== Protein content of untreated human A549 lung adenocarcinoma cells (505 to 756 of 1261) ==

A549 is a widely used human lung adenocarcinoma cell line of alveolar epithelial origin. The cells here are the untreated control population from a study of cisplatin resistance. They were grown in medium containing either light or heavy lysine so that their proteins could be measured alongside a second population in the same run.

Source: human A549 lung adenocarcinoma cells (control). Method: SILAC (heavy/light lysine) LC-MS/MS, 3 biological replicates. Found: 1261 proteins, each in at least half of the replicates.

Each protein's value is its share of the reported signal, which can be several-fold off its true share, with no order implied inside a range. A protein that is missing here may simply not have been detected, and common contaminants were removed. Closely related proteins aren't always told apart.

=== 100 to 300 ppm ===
ATP-binding cassette sub-family C member 3 (ABCC3) [O15438]; Alpha-centractin (ACTR1A) [P61163]; Alcohol dehydrogenase class-3 (ADH5) [P11766]; Arf-GAP domain and FG repeat-containing protein 1 (AGFG1) [P52594]; Alkyldihydroxyacetonephosphate synthase, peroxisomal (AGPS) [O00116]; Activator of 90 kDa heat shock protein ATPase homolog 1 (AHSA1) [O95433]; Aminoacyl tRNA synthase complex-interacting multifunctional protein 1 (AIMP1) [Q12904]; Aldo-keto reductase family 1 member C3 (AKR1C3) [P42330]; Aldehyde dehydrogenase family 3 member A2 (ALDH3A2) [P51648]; Annexin A3 (ANXA3) [P12429]; AP-1 complex subunit beta-1 (AP1B1) [Q10567].
AP-2 complex subunit mu (AP2M1) [Q96CW1]; AP-3 complex subunit beta-1 (AP3B1) [O00203]; Plasma membrane calcium-transporting ATPase 1 (ATP2B1) [P20020]; Breast cancer type 2 susceptibility protein (BRCA2) [P51587]; Caldesmon (CALD1) [Q05682]; Calumenin (CALU) [O43852]; Calcium/calmodulin-dependent protein kinase type II subunit delta (CAMK2D) [Q13557]; Calpain-2 catalytic subunit (CAPN2) [P17655]; Caprin-1 (CAPRIN1) [Q14444]; F-actin-capping protein subunit alpha-1 (CAPZA1) [P52907]; F-actin-capping protein subunit beta (CAPZB) [P47756].
Cysteine--tRNA ligase, cytoplasmic (CARS1) [P49589]; Caveolae-associated protein 1 (CAVIN1) [Q6NZI2]; Cell division cycle and apoptosis regulator protein 1 (CCAR1) [Q8IX12]; Charged multivesicular body protein 4a (CHMP4A) [Q9BY43]; Cysteine and histidine-rich domain-containing protein 1 (CHORDC1) [Q9UHD1]; Calmegin (CLGN) [O14967]; ATP-dependent Clp protease proteolytic subunit, mitochondrial (CLPP) [Q16740]; Carboxymethylenebutenolidase homolog (CMBL) [Q96DG6]; Coatomer subunit beta' (COPB2) [P35606]; Coatomer subunit epsilon (COPE) [O14579]; COP9 signalosome complex subunit 5 (COPS5) [Q92905].
Carboxypeptidase D (CPD) [O75976]; Citrate synthase, mitochondrial (CS) [O75390]; Catenin delta-1 (CTNND1) [O60716]; Probable ATP-dependent RNA helicase DDX17 (DDX17) [Q92841]; ATP-dependent RNA helicase DDX3X (DDX3X/DDX3Y) [O00571]; Probable ATP-dependent RNA helicase DDX46 (DDX46) [Q7L014]; Protein DEK (DEK) [P35659]; Short-chain dehydrogenase/reductase 3 (DHRS3) [O75911]; DnaJ homolog subfamily A member 2 (DNAJA2) [O60884]; DnaJ homolog subfamily C member 8 (DNAJC8) [O75937]; DnaJ homolog subfamily C member 9 (DNAJC9) [Q8WXX5].
Cytoplasmic dynein 1 light intermediate chain 2 (DYNC1LI2) [O43237]; 116 kDa U5 small nuclear ribonucleoprotein component (EFTUD2) [Q15029]; EH domain-containing protein 2 (EHD2) [Q9NZN4]; Eukaryotic translation initiation factor 2A (EIF2A) [Q9BY44]; Eukaryotic translation initiation factor 3 subunit I (EIF3I) [Q13347]; ERO1-like protein beta (ERO1B) [Q86YB8]; Eukaryotic peptide chain release factor subunit 1 (ETF1) [P62495]; Oxaloacetate tautomerase FAHD1, mitochondrial (FAHD1) [Q6P587]; Ketosamine-3-kinase (FN3KRP) [Q9HA64]; Far upstream element-binding protein 1 (FUBP1) [Q96AE4]; Beta-galactosidase (GLB1) [P16278].
Histone H1.0 (H1-0) [P07305]; Hydroxyacyl-coenzyme A dehydrogenase, mitochondrial (HADH) [Q16836]; Heme oxygenase 1 (HMOX1) [P09601]; Heterogeneous nuclear ribonucleoprotein D-like (HNRNPDL) [O14979]; Heterogeneous nuclear ribonucleoprotein F (HNRNPF) [P52597]; Heterogeneous nuclear ribonucleoprotein H (HNRNPH1) [P31943]; Estradiol 17-beta-dehydrogenase 11 (HSD17B11) [Q8NBQ5]; Very-long-chain 3-oxoacyl-CoA reductase (HSD17B12) [Q53GQ0]; E3 ubiquitin-protein ligase HUWE1 (HUWE1) [Q7Z6Z7]; Interleukin enhancer-binding factor 2 (ILF2) [Q12905]; Ras GTPase-activating-like protein IQGAP2 (IQGAP2) [Q13576].
Integrin alpha-2 (ITGA2) [P17301]; S-adenosylmethionine synthase isoform type-2 (MAT2A) [P31153]; NADP-dependent malic enzyme (ME1) [P48163]; Large ribosomal subunit protein uL16m (MRPL16) [Q9NX20]; Unconventional myosin-Ie (MYO1E) [Q12965]; N-alpha-acetyltransferase 10 (NAA10/NAA11) [P41227]; N-alpha-acetyltransferase 15, NatA auxiliary subunit (NAA15) [Q9BXJ9]; Protein Niban 2 (NIBAN2) [Q96TA1]; BOS complex subunit NOMO2 (NOMO2/NOMO3/NOMO1) [Q5JPE7]; Nuclear protein localization protein 4 homolog (NPLOC4) [Q8TAT6]; Glucocorticoid receptor (NR3C1) [P04150].
Glucose 1,6-bisphosphate synthase (PGM2L1) [Q6PCE3]; Pre-mRNA-processing factor 40 homolog A (PRPF40A) [O75400]; Pre-mRNA-processing-splicing factor 8 (PRPF8) [Q6P2Q9]; Ribose-phosphate pyrophosphokinase 3 (PRPS1L1/PRPS2/PRPS1) [P21108]; Prosaposin (PSAP) [P07602]; 26S proteasome non-ATPase regulatory subunit 10 (PSMD10) [O75832]; Glycogen phosphorylase, liver form (PYGL) [P06737]; Ras-related protein Rab-27B (RAB27B) [O00194]; DNA repair protein RAD50 (RAD50) [Q92878]; Histone-binding protein RBBP7 (RBBP7) [Q16576]; Large ribosomal subunit protein eL14 (RPL14) [P50914].
Large ribosomal subunit protein eL15 (RPL15) [P61313]; Reticulon-4 (RTN4) [Q9NQC3]; RuvB-like 2 (RUVBL2) [Q9Y230]; Small COPII coat GTPase SAR1B (SAR1B/SAR1A) [Q9Y6B6]; Succinate dehydrogenase [ubiquinone] flavoprotein subunit, mitochondrial (SDHA) [P31040]; Protein transport protein Sec24C (SEC24C) [P53992]; Protein transport protein Sec31A (SEC31A) [O94979]; Septin-11 (SEPTIN11) [Q9NVA2]; Septin-7 (SEPTIN7) [Q16181]; Splicing factor 1 (SF1) [Q15637]; Splicing factor 3B subunit 1 (SF3B1) [O75533].
Sphingosine-1-phosphate lyase 1 (SGPL1) [O95470]; Superkiller complex protein 8 (SKIC8) [Q9GZS3]; ADP/ATP translocase 1 (SLC25A4) [P12235]; Large neutral amino acids transporter small subunit 1 (SLC7A5) [Q01650]; Small acidic protein (SMAP) [O00193]; Sulfide:quinone oxidoreductase, mitochondrial (SQOR) [Q9Y6N5]; Proto-oncogene tyrosine-protein kinase Src (SRC) [P12931]; Spermidine synthase (SRM) [P19623]; Serine/arginine repetitive matrix protein 1 (SRRM1) [Q8IYB3]; Sulfotransferase 1A3 (SULT1A3/SULT1A4) [P0DMM9]; Lamina-associated polypeptide 2, isoform alpha (TMPO) [P42166].
Mitochondrial import receptor subunit TOM70 (TOMM70) [O94826]; Ubiquitin-conjugating enzyme E2 K (UBE2K) [P61086]; Ubiquitin-like domain-containing CTD phosphatase 1 (UBLCP1) [Q8WVY7]; Ubiquilin-2 (UBQLN2/UBQLN1) [Q9UHD9]; Ubiquitin carboxyl-terminal hydrolase 5 (USP5/USP13) [P45974]; Vimentin (VIM/PRPH) [P08670]; Vacuolar protein sorting-associated protein 26A (VPS26A) [O75436]; Vacuolar protein sorting-associated protein 28 homolog (VPS28) [Q9UK41].

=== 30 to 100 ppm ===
ATP-binding cassette sub-family F member 2 (ABCF2) [Q9UG63]; Golgi resident protein GCP60 (ACBD3) [Q9H3P7]; Actin-related protein 3 (ACTR3) [P61158]; Mitochondrial inner membrane m-AAA protease component AFG3L2 (AFG3L2) [Q9Y4W6]; 4-trimethylaminobutyraldehyde dehydrogenase (ALDH9A1) [P49189]; THO complex subunit 4 (ALYREF) [Q86V81]; Annexin A6 (ANXA6) [P08133]; AP-3 complex subunit delta-1 (AP3D1) [O14617]; Coatomer subunit delta (ARCN1) [P48444]; Atlastin-3 (ATL3) [Q6DD88]; V-type proton ATPase subunit E 1 (ATP6V1E1/ATP6V1E2) [P36543]; Ataxin-2-like protein (ATXN2L) [Q8WWM7]; Dehydrogenase/reductase SDR family member 6 (BDH2) [Q9BUT1]; Multifunctional protein CAD (CAD) [P27708]; Macrophage-capping protein (CAPG) [P40121]; Catalase (CAT) [P04040]; Hsp90 co-chaperone Cdc37 (CDC37) [Q16543]; Charged multivesicular body protein 4b (CHMP4B) [Q9H444]; Cytosolic non-specific dipeptidase (CNDP2) [Q96KP4]; 2',3'-cyclic-nucleotide 3'-phosphodiesterase (CNP) [P09543].
Catenin beta-1 (CTNNB1) [P35222]; Cullin-4B (CUL4B) [Q13620]; Dynactin subunit 1 (DCTN1) [Q14203]; Probable ATP-dependent RNA helicase DDX23 (DDX23) [Q9BUQ8]; ATP-dependent RNA helicase DDX42 (DDX42) [Q86XP3]; Dehydrogenase/reductase SDR family member 7 (DHRS7) [Q9Y394]; Dedicator of cytokinesis protein 5 (DOCK5) [Q9H7D0]; Dolichol-phosphate mannosyltransferase subunit 1 (DPM1) [O60762]; Ethylmalonyl-CoA decarboxylase (ECHDC1) [Q9NTX5]; Elongation factor-like GTPase 1 (EFL1) [Q7Z2Z2]; EH domain-containing protein 1 (EHD1) [Q9H4M9]; Translation initiation factor eIF2B subunit alpha (EIF2B1) [Q14232]; Eukaryotic translation initiation factor 2 subunit 1 (EIF2S1) [P05198]; Eukaryotic translation initiation factor 3 subunit H (EIF3H) [O15372]; Eukaryotic translation initiation factor 5 (EIF5) [P55010]; ER membrane protein complex subunit 1 (EMC1) [Q8N766]; Epidermal growth factor receptor kinase substrate 8-like protein 2 (EPS8L2) [Q9H6S3]; Erlin-2 (ERLIN2) [O94905]; NADPH:adrenodoxin oxidoreductase, mitochondrial (FDXR) [P22570]; Flap endonuclease 1 (FEN1) [P39748].
Protein flightless-1 homolog (FLII) [Q13045]; Ras GTPase-activating protein-binding protein 1 (G3BP1) [Q13283]; Polypeptide N-acetylgalactosaminyltransferase 1 (GALNT1) [Q10472]; Rab GDP dissociation inhibitor alpha (GDI1) [P31150]; Elongation factor G, mitochondrial (GFM1) [Q96RP9]; Golgin subfamily A member 3 (GOLGA3) [Q08378]; Golgin subfamily B member 1 (GOLGB1) [Q14789]; GrpE protein homolog 1, mitochondrial (GRPEL1) [Q9HAV7]; Maleylacetoacetate isomerase (GSTZ1) [O43708]; Hydroxyacylglutathione hydrolase, mitochondrial (HAGH) [Q16775]; Histidine--tRNA ligase, cytoplasmic (HARS1) [P12081]; Host cell factor 1 (HCFC1) [P51610]; Heme-binding protein 2 (HEBP2) [Q9Y5Z4]; Signal peptide peptidase (HM13) [Q8TCT9]; Importin-9 (IPO9) [Q96P70]; Junction plakoglobin (JUP) [P14923]; Far upstream element-binding protein 2 (KHSRP) [Q92945]; Cytosol aminopeptidase (LAP3) [P28838]; Protein lin-7 homolog A (LIN7A) [O14910]; Lipoma-preferred partner (LPP) [Q93052].
Acyl-protein thioesterase 1 (LYPLA1) [O75608]; Dual specificity mitogen-activated protein kinase kinase 1 (MAP2K1) [Q02750]; Methionine adenosyltransferase 2 subunit beta (MAT2B) [Q9NZL9]; E3 ubiquitin-protein ligase Midline-1 (MID1) [O15344]; Large ribosomal subunit protein uL1m (MRPL1) [Q9BYD6]; Large ribosomal subunit protein uL15m (MRPL15) [Q9P015]; 5-formyltetrahydrofolate cyclo-ligase (MTHFS) [P49914]; N-acetylneuraminate-9-phosphate synthase (NANS) [Q9NR45]; Nucleosome assembly protein 1-like 4 (NAP1L4) [Q99733]; Nuclear autoantigenic sperm protein (NASP) [P49321]; Nck-associated protein 1 (NCKAP1) [Q9Y2A7]; NADH dehydrogenase [ubiquinone] 1 alpha subcomplex subunit 10, mitochondrial (NDUFA10) [O95299]; NADH dehydrogenase [ubiquinone] iron-sulfur protein 3, mitochondrial (NDUFS3) [O75489]; Negative elongation factor B (NELFB) [Q8WX92]; UDP-N-acetylglucosamine--peptide N-acetylglucosaminyltransferase 110 kDa subunit (OGT) [O15294]; Platelet-activating factor acetylhydrolase IB subunit beta (PAFAH1B1) [P43034]; Poly(A) polymerase alpha (PAPOLA) [P51003]; Poly(rC)-binding protein 2 (PCBP2) [Q15366]; Prenylcysteine oxidase 1 (PCYOX1) [Q9UHG3]; Phosphoglycerate mutase 1 (PGAM1) [P18669].
Phosphatidylinositol transfer protein beta isoform (PITPNB) [P48739]; Pyridoxal phosphate homeostasis protein (PLPBP) [O94903]; Pyridoxine-5'-phosphate oxidase (PNPO) [Q9NVS9]; Serine/threonine-protein phosphatase 2A catalytic subunit alpha isoform (PPP2CA) [P67775]; Protein arginine N-methyltransferase 5 (PRMT5) [O14744]; Proteasome subunit alpha type-3 (PSMA3) [P25788]; Proteasome subunit beta type-1 (PSMB1) [P20618]; 26S proteasome regulatory subunit 6B (PSMC4) [P43686]; 26S proteasome regulatory subunit 10B (PSMC6) [P62333]; 26S proteasome non-ATPase regulatory subunit 7 (PSMD7) [P51665]; Prostaglandin E synthase 2 (PTGES2) [Q9H7Z7]; Pseudouridine-5'-phosphatase (PUDP) [Q08623]; Glutamine--tRNA ligase (QARS1) [P47897]; Rab3 GTPase-activating protein non-catalytic subunit (RAB3GAP2) [Q9H2M9]; Reticulocalbin-1 (RCN1) [Q15293]; RNA-binding protein RO60 (RO60) [P10155]; Roundabout homolog 1 (ROBO1) [Q9Y6N7]; RRP12-like protein (RRP12) [Q5JTH9]; Ribosome maturation protein SBDS (SBDS) [Q9Y3A5]; Saccharopine dehydrogenase-like oxidoreductase (SCCPDH) [Q8NBX0].
Splicing factor 3A subunit 3 (SF3A3) [Q12874]; Splicing factor 3B subunit 2 (SF3B2) [Q13435]; 14-3-3 protein sigma (SFN) [P31947]; Electrogenic aspartate/glutamate antiporter SLC25A13, mitochondrial (SLC25A13) [Q9UJS0]; Solute carrier family 25 member 3 (SLC25A3) [Q00325]; SWI/SNF complex subunit SMARCC2 (SMARCC2) [Q8TAQ2]; U5 small nuclear ribonucleoprotein 200 kDa helicase (SNRNP200) [O75643]; U2 small nuclear ribonucleoprotein A' (SNRPA1) [P09661]; C-Jun-amino-terminal kinase-interacting protein 4 (SPAG9) [O60271]; Signal recognition particle subunit SRP68 (SRP68) [Q9UHB9]; Serrate RNA effector molecule homolog (SRRT) [Q9BXP5]; Signal transducing adapter molecule 1 (STAM) [Q92783]; Succinate--CoA ligase [ADP-forming] subunit beta, mitochondrial (SUCLA2) [Q9P2R7]; Succinate--CoA ligase [ADP/GDP-forming] subunit alpha, mitochondrial (SUCLG1) [P53597]; Very-long-chain enoyl-CoA reductase (TECR) [Q9NZ01]; Transforming growth factor-beta-induced protein ig-h3 (TGFBI) [Q15582]; Thymocyte nuclear protein 1 (THYN1) [Q9P016]; Triokinase/FMN cyclase (TKFC) [Q3LXA3]; Tropomodulin-3 (TMOD3) [Q9NYL9]; Tensin-3 (TNS3) [Q68CZ2].
Twinfilin-1 (TWF1) [Q12792]; Twinfilin-2 (TWF2) [Q6IBS0]; Splicing factor U2AF 35 kDa subunit (U2AF1/U2AF1L4) [Q01081]; U2 snRNP-associated SURP motif-containing protein (U2SURP) [O15042]; Ubiquitin-associated protein 2-like (UBAP2L) [Q14157]; Ubiquitin carboxyl-terminal hydrolase isozyme L3 (UCHL3) [P15374]; Ubiquitin carboxyl-terminal hydrolase 10 (USP10) [Q14694]; Ubiquitin carboxyl-terminal hydrolase 9X (USP9X) [Q93008]; Utrophin (UTRN) [P46939]; Prefoldin subunit 3 (VBP1) [P61758]; Exportin-7 (XPO7) [Q9UIA9]; Exportin-T (XPOT) [O43592]; Y-box-binding protein 3 (YBX3) [P16989]; YLP motif-containing protein 1 (YLPM1) [P49750].